# Lap3 – Cytosol aminopeptidase in Mus musculus (entries 1 to 291 of 582)

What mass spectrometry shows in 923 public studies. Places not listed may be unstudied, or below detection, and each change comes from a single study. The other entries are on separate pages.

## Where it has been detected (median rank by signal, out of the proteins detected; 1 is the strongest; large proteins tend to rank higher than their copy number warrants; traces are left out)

* intestinal juice	#26 of 360 (1 study)
* jejunum	#110 of 4500 (4 studies, 53 to 370)
* pluripotent stem cells	#140 of 7000 (1 study)
* sperm	#120 of 4200 (3 studies, 110 to 140)
* kidney	#150 of 4800 (28 studies, middle half 130 to 220)
* liver	#150 of 4400 (98 studies, middle half 110 to 240)
* gastruloids	#180 of 5000 (1 study)
* embryonic stem cells	#200 of 4900 (26 studies, middle half 160 to 250)
* CGR8 cells	#230 of 6000 (1 study)
* NSC-34 cells	#250 of 6300 (1 study)
* diaphragm	#260 of 6100 (1 study)
* CLU177 cells	#220 of 4100 (1 study)
* spermatocytes	#290 of 7000 (1 study)
* seminal vesicle	#84 of 560 (1 study)
* splenic red pulp macrophages	#290 of 6400 (1 study)
* kidney (Mus musculus with Mouse kidney parvovirus)	#170 of 2100 (1 study)
* small intestine epithelium	#250 of 4200 (2 studies, 220 to 280)
* pericytes	#280 of 5000 (1 study)
* feces (microbial community with Mus musculus)	#92 of 530 (2 studies, 41 to 140)
* type II pneumocytes	#160 of 1600 (1 study)
* hepatocytes	#260 of 3900 (5 studies, 120 to 580)
* cecal contents (microbial community with Mus musculus)	#180 of 1800 (1 study)
* MPC3 cells	#210 of 2500 (1 study)
* dorsal root ganglion	#370 of 7900 (3 studies, 230 to 1200)
* N9 microglia	#340 of 6300 (1 study)
* skin fibroblasts	#310 of 5400 (1 study)
* MutuDC cells	#350 of 6400 (1 study)
* pancreas	#310 of 4800 (4 studies, 120 to 370)
* LM3 cells	#340 of 5800 (1 study)
* LLC cells	#330 of 5500 (1 study)
* cancer-associated fibroblasts	#340 of 5500 (1 study)
* primary hepatocytes	#320 of 4900 (2 studies, 130 to 510)
* ML-1 cells	#380 of 7000 (1 study)
* lung fibroblasts	#390 of 7100 (1 study)
* colon (Mus musculus with Citrobacter rodentium)	#320 of 4700 (1 study)
* spermatogonia	#360 of 5900 (2 studies, 310 to 420)
* head	#360 of 5800 (1 study)
* CT26 cells	#220 of 2100 (1 study)
* sublingual gland	#310 of 3900 (1 study)
* reprogrammed hepatocytes	#310 of 3800 (1 study)
* NCU10K cells	#300 of 3600 (1 study)
* kidney tubules	#390 of 6100 (2 studies, 360 to 420)
* lens fiber cells	#240 of 2300 (1 study)
* intestine	#400 of 6000 (4 studies, 76 to 920)
* bEnd.3 cells	#390 of 5300 (2 studies, 320 to 470)
* lung tumor	#380 of 5000 (2 studies, 340 to 430)
* somites	#480 of 7500 (1 study)
* forebrain	#380 of 4700 (2 studies, 180 to 580)
* anterior presomitic mesoderm	#490 of 7500 (1 study)
* ventral tegmental area	#320 of 3200 (1 study)
* NIH-3T3 cells	#370 of 4300 (9 studies, middle half 310 to 560)
* Purkinje cells	#290 of 2600 (1 study)
* lacrimal gland	#220 of 1500 (1 study)
* RAW264.7 cells (Mus musculus with Streptococcus suis)	#310 of 2800 (1 study)
* spinal cord neural stem cells	#430 of 5400 (1 study)
* kidney medullary cells	#380 of 4200 (1 study)
* ileum	#360 of 3600 (2 studies, 340 to 380)
* kidney cortex	#250 of 1700 (2 studies, 100 to 390)
* submandibular gland	#370 of 3900 (1 study)
* intestinal organoids	#410 of 4600 (3 studies, 310 to 450)
* cultured microglia	#520 of 7000 (1 study)
* iKras PDAC cells	#450 of 5100 (1 study)
* lymph node T cells	#520 of 7000 (1 study)
* RIL-175 cells	#270 of 1900 (1 study)
* pancreatic cancer organoids	#450 of 5100 (1 study)
* colon epithelium (Mus musculus with Citrobacter rodentium)	#500 of 6300 (1 study)
* right ventricle	#440 of 4800 (4 studies, 410 to 690)
* cortical astrocytes	#400 of 3900 (2 studies, 210 to 590)
* lung adenocarcinoma cells	#480 of 5500 (1 study)
* midbrain	#460 of 5100 (1 study)
* cortical cultures (Mus musculus with Human alphaherpesvirus 1)	#410 of 4100 (1 study)
* retinal progenitor cells	#440 of 4700 (1 study)
* posterior presomitic mesoderm	#550 of 7400 (1 study)
* muscle	#380 of 3500 (3 studies, 260 to 460)
* adipose tissue	#530 of 6500 (1 study)
* neuroblastoma tumor	#590 of 8200 (2 studies, 540 to 640)
* epididymal white adipose tissue	#450 of 4800 (5 studies, 130 to 850)
* cortical cultures	#430 of 4200 (1 study)
* B16 cells	#500 of 5600 (1 study)
* left ventricle	#460 of 4700 (6 studies, 260 to 780)
* small intestine	#480 of 5200 (3 studies, 220 to 520)
* colon epithelial cells	#460 of 4700 (5 studies, 330 to 690)
* alveolar type 2 cells	#410 of 3700 (1 study)
* fibroblasts	#550 of 6400 (2 studies, 490 to 600)
* calvarial osteoblasts	#480 of 4800 (1 study)
* hepatocellular carcinoma tumor	#230 of 1100 (1 study)
* Ba/F3 cells	#490 of 4900 (3 studies, 460 to 540)
* TtT/GF cells	#310 of 2000 (1 study)
* MEF cells	#500 of 5100 (1 study)
* heart infarct border zone	#380 of 2900 (1 study)
* Th2 cells	#600 of 7200 (2 studies, 560 to 640)
* spleen	#570 of 6300 (12 studies, middle half 390 to 780)
* visceral adipose tissue	#580 of 6300 (2 studies, 540 to 620)
* gonadal adipose tissue	#580 of 6400 (1 study)
* brown adipose tissue	#450 of 3800 (12 studies, middle half 380 to 530)
* Neuro-2a cells	#530 of 5200 (4 studies, 450 to 590)
* primary myoblasts	#520 of 5000 (2 studies, 420 to 620)
* corpus callosum	#530 of 5100 (2 studies, 470 to 580)
* testis	#530 of 5200 (9 studies, middle half 400 to 810)
* colon tuft cells	#210 of 830 (1 study)
* ileum (Mus musculus with Schistosoma mansoni)	#240 of 1100 (1 study)
* mIMCD-3 cells	#530 of 5100 (2 studies, 500 to 560)
* tenocytes	#590 of 6200 (1 study)
* immortalized macrophages	#440 of 3400 (2 studies, 250 to 630)
* BMA3.1A7 cells	#560 of 5500 (1 study)
* MH22a cells	#600 of 6300 (1 study)
* Pfa1 embryonic fibroblasts	#330 of 1900 (1 study)
* microglia	#570 of 5600 (10 studies, middle half 500 to 680)
* thymus	#670 of 7800 (3 studies, 560 to 1000)
* small cell lung cancer cells	#580 of 5700 (1 study)
* muscle satellite cells	#400 of 2700 (1 study)
* embryonic fibroblasts	#530 of 4800 (26 studies, middle half 350 to 690)
* BV-2 cells	#600 of 6100 (4 studies, 360 to 710)
* thalamus	#560 of 5200 (2 studies, 500 to 620)
* AML cells	#580 of 5600 (1 study)
* blood progenitor cells	#710 of 8300 (1 study)
* lung tumor-derived cells	#330 of 1800 (1 study)
* Pfa1 cells	#500 of 4100 (1 study)
* KP-1 cells	#470 of 3600 (1 study)
* liver sinusoidal endothelial cells	#640 of 6500 (1 study)
* skeletal muscle fibers	#340 of 1800 (1 study)
* MIN6 cells	#590 of 5600 (2 studies, 540 to 650)
* colon	#460 of 3300 (12 studies, middle half 390 to 510)
* lens	#440 of 3100 (2 studies, 420 to 460)
* subcutaneous adipose tissue	#630 of 6200 (2 studies, 560 to 700)
* prostate	#450 of 3100 (2 studies, 340 to 550)
* striatum	#550 of 4700 (11 studies, middle half 510 to 640)
* cortex	#600 of 5400 (2 studies, 520 to 680)
* colonic mucus	#320 of 1500 (1 study)
* cardiomyocytes	#350 of 1800 (3 studies, 280 to 350)
* abscess interface (Mus musculus with Staphylococcus aureus)	#380 of 2200 (1 study)
* rectus femoris muscle	#430 of 2700 (1 study)
* activated CD4+ T cells	#570 of 4600 (2 studies, 510 to 620)
* IMG microglial cells	#730 of 7700 (2 studies, 550 to 920)
* spinal cord	#480 of 3300 (6 studies, 330 to 1100)
* subcutaneous white adipose tissue	#650 of 6100 (3 studies, 440 to 980)
* heart	#490 of 3400 (36 studies, middle half 400 to 630)
* back skin dermis	#370 of 1900 (1 study)
* astrocytes	#710 of 6800 (2 studies, 410 to 1000)
* left atrium	#620 of 5300 (2 studies, 550 to 690)
* Y1 cells	#500 of 3400 (1 study)
* KPK cells	#520 of 3700 (1 study)
* pulmonary artery smooth muscle cells	#410 of 2200 (1 study)
* right atrium	#640 of 5500 (2 studies, 540 to 750)
* bone marrow-derived dendritic cells (Mus musculus with Murine coronavirus)	#440 of 2600 (1 study)
* brain interstitial fluid	#200 of 510 (1 study)
* cytotoxic T cells	#710 of 6600 (5 studies, 660 to 830)
* brain	#600 of 4700 (44 studies, middle half 420 to 800)
* C2C12 cells	#690 of 6100 (2 studies, 440 to 930)
* Th17 cells	#600 of 4600 (2 studies, 560 to 640)
* paw skin	#740 of 6900 (2 studies, 720 to 760)
* C2C12 myotubes	#540 of 3700 (4 studies, 300 to 1100)
* pancreatic epithelial cells	#650 of 5400 (1 study)
* sciatic nerve	#660 of 5500 (6 studies, 270 to 1400)
* mammary tumor cells	#470 of 2800 (2 studies, 460 to 490)
* prefrontal cortex	#670 of 5600 (4 studies, 440 to 770)
* renal proximal tubule cells	#410 of 2000 (1 study)
* olfactory bulb	#550 of 3600 (3 studies, 450 to 590)
* granulosa cells	#520 of 3200 (1 study)
* skin	#470 of 2600 (4 studies, 220 to 830)
* Paneth cells (Mus musculus with Salmonella enterica)	#620 of 4600 (1 study)
* tail tendon	#440 of 2300 (1 study)
* primary neurons	#880 of 9200 (1 study)
* GT1-7 cells	#560 of 3700 (1 study)
* Paneth cells	#630 of 4600 (1 study)
* preosteoclasts	#690 of 5600 (1 study)
* lymph node fibroblastic reticular cells	#490 of 2800 (1 study)
* distal colon	#720 of 6000 (1 study)
* preCFU-E bone marrow progenitors	#620 of 4400 (1 study)
* E0771 cells	#730 of 6000 (1 study)
* C2C12 myoblasts	#390 of 1700 (1 study)
* cecum	#610 of 4200 (1 study)
* ovary	#790 of 6900 (2 studies, 460 to 1100)
* pancreatic cancer cells	#800 of 7100 (1 study)
* pancreatic islets	#720 of 5700 (6 studies, 570 to 1800)
* neural stem cells	#570 of 3600 (4 studies, 170 to 1300)
* round spermatids	#750 of 6100 (2 studies, 510 to 980)
* spinal cord macrophages	#880 of 8400 (1 study)
* blastocyst	#630 of 4300 (4 studies, 140 to 1100)
* colon secretory progenitor cells	#320 of 1100 (1 study)
* cortical thymic epithelial cells	#520 of 2900 (1 study)
* hippocampus	#620 of 4100 (47 studies, middle half 460 to 820)
* embryo head	#850 of 7400 (1 study)
* intestinal epithelial cells	#840 of 7300 (1 study)
* cardiac outflow tract	#780 of 6200 (1 study)
* peripheral nerve	#540 of 2900 (1 study)
* CD8+ T cells	#800 of 6500 (15 studies, middle half 640 to 1100)
* T cells	#710 of 5100 (4 studies, 410 to 960)
* gastric epithelial cells	#660 of 4400 (1 study)
* bronchoalveolar lavage fluid	#440 of 1900 (2 studies, 250 to 620)
* gonadal white adipocytes	#880 of 7600 (1 study)
* colon absorptive progenitor cells	#410 of 1600 (1 study)
* suprachiasmatic nucleus	#390 of 1500 (1 study)
* glomerulus	#660 of 4200 (5 studies, 360 to 2100)
* hematopoietic stem cells	#720 of 4900 (2 studies, 540 to 890)
* lineage-negative bone marrow cells	#650 of 4000 (1 study)
* intestinal crypts	#660 of 4100 (1 study)
* cerebral cortex	#690 of 4400 (16 studies, middle half 590 to 880)
* soleus muscle	#610 of 3500 (8 studies, middle half 420 to 770)
* stomach	#910 of 7700 (3 studies, 880 to 960)
* gonadal white adipose tissue	#340 of 1000 (1 study)
* heart left ventricle	#530 of 2500 (8 studies, middle half 410 to 570)
* colon crypt stem cells	#420 of 1600 (1 study)
* colon enterocytes	#410 of 1500 (1 study)
* podocytes	#790 of 5500 (2 studies, 480 to 1100)
* blood plasma	#310 of 830 (11 studies, middle half 270 to 430)
* glomeruli	#1100 of 9700 (1 study)
* forepaw	#640 of 3500 (1 study)
* skeletal muscle	#620 of 3200 (16 studies, middle half 400 to 840)
* hepatoma cells	#1000 of 8600 (1 study)
* peritoneal mast cells	#750 of 4700 (1 study)
* activated B cells	#990 of 7800 (2 studies, 880 to 1100)
* nucleus pulposus	#730 of 4300 (1 study)
* back skin	#680 of 3600 (1 study)
* hippocampal neurons	#960 of 7300 (2 studies, 860 to 1100)
* cortical GFP-negative cells	#720 of 3900 (2 studies, 670 to 760)
* bone marrow-derived dendritic cells	#620 of 2900 (2 studies, 460 to 770)
* frontal cortex	#750 of 4200 (3 studies, 580 to 890)
* proximal colon	#890 of 5900 (1 study)
* fetal liver HSPCs	#720 of 3800 (1 study)
* muscle-tendon junction	#680 of 3400 (1 study)
* osteoclasts	#700 of 3400 (1 study)
* aorta	#760 of 4000 (4 studies, 270 to 1100)
* ventral mesencephalon	#460 of 1500 (1 study)
* neural progenitor cells	#820 of 4600 (2 studies, 660 to 980)
* cochlea	#430 of 1300 (1 study)
* triceps brachii muscle	#540 of 2000 (1 study)
* activated splenocytes	#860 of 5000 (1 study)
* AML12 cells	#780 of 4100 (3 studies, 500 to 920)
* brain endothelial cells	#740 of 3700 (6 studies, 450 to 1200)
* hematopoietic progenitor cells	#1000 of 6600 (1 study)
* RAW264.7 cells	#880 of 5100 (4 studies, 600 to 1100)
* Hoxb8 progenitor cells	#850 of 4800 (1 study)
* preMegE bone marrow progenitors	#800 of 4200 (1 study)
* induced regulatory T cells	#760 of 3800 (1 study)
* kidney abscess (Mus musculus with Staphylococcus aureus)	#570 of 2100 (1 study)
* brainstem	#880 of 5000 (2 studies, 760 to 1000)
* lung	#920 of 5400 (20 studies, middle half 490 to 1200)
* T-cell blasts	#810 of 4100 (1 study)
* thoracic aorta	#830 of 4400 (2 studies, 530 to 1100)
* cortico-hippocampal neurons	#780 of 3800 (1 study)
* hippocampal slice culture	#530 of 1800 (1 study)
* hypothalamus	#800 of 3900 (9 studies, middle half 650 to 940)
* aortic arch	#530 of 1700 (1 study)
* extensor digitorum longus muscle	#760 of 3400 (2 studies, 510 to 1000)
* ascites	#500 of 1500 (2 studies, 410 to 580)
* J774A.1 cells	#1000 of 5900 (1 study)
* large intestine	#1100 of 7300 (1 study)
* quadriceps muscle	#730 of 3100 (3 studies, 580 to 1000)
* nucleus accumbens	#540 of 1700 (4 studies, 420 to 670)
* medial forebrain bundle	#510 of 1500 (1 study)
* 3T3-L1 adipocytes	#720 of 3000 (1 study)
* Hepa 1-6 cells	#1000 of 6100 (2 studies, 420 to 1700)
* cortical projection neurons	#510 of 1400 (1 study)
* ear dermis	#600 of 2000 (1 study)
* macrophages	#1000 of 5500 (2 studies, 910 to 1100)
* femur	#1100 of 6200 (1 study)
* mini-oocytes	#1100 of 6000 (1 study)
* cardiac endothelial cells	#630 of 2100 (1 study)
* spinal cord stem cell cultures	#970 of 4900 (1 study)
* natural killer cells	#930 of 4600 (2 studies, 900 to 960)
* cerebellum	#830 of 3600 (11 studies, middle half 610 to 1100)
* pelvis	#1100 of 6100 (1 study)
* CD4+ T cells	#1100 of 6600 (8 studies, middle half 840 to 1400)
* immortalized bone marrow-derived macrophages	#940 of 4400 (5 studies, 500 to 1400)
* blood plasma (Mus musculus with Candida albicans)	#300 of 450 (1 study)
* gastrocnemius muscle	#790 of 3100 (6 studies, 630 to 890)
* forearm bone	#1100 of 6400 (1 study)
* liver-recruited macrophages	#980 of 4600 (1 study)
* bone marrow inflammatory monocytes	#1200 of 6700 (1 study)
* kidney glomerulus	#1400 of 8800 (1 study)
* reticulocytes	#670 of 2000 (1 study)
* blood serum	#460 of 950 (2 studies, 460 to 470)
* bone marrow pro/pre-B cells	#970 of 4200 (1 study)
* naive CD8+ T cells	#1000 of 4700 (2 studies, 1000 to 1100)
* urine	#380 of 640 (3 studies, 360 to 390)
* caudate putamen	#580 of 1500 (1 study)
* bone marrow-derived macrophages	#1000 of 4300 (12 studies, middle half 800 to 1100)
* mixed forebrain culture	#880 of 3300 (1 study)
* mast cells	#1200 of 6600 (1 study)
* oocytes	#960 of 3900 (3 studies, 340 to 2000)
* embryonic cerebral cortex	#1200 of 6200 (2 studies)
* trachea	#550 of 1300 (1 study)
* alveolar macrophages	#990 of 4000 (1 study)
* activated T cells	#740 of 2300 (1 study)
* EpH4 cells	#670 of 1800 (1 study)
* Hoxb8-derived macrophages	#1200 of 5100 (2 studies, 1000 to 1300)
* spleen T cells	#930 of 3300 (1 study)
* tibialis anterior muscle	#730 of 2000 (3 studies, 610 to 780)
* bone marrow	#1100 of 4400 (4 studies, 960 to 1900)
* flexor digitorum brevis muscle	#680 of 1700 (1 study)